APZ42_034123, Acyl-coenzyme A oxidase, Daphnia magna [A0A0P5SV71]

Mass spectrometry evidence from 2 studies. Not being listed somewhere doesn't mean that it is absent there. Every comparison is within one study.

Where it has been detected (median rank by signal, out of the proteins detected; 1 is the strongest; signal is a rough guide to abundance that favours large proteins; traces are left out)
gut | #770 of 5000 (1 study)
whole organism | #1500 of 2300 (1 study)
whole body | #2900 of 4400 (1 study)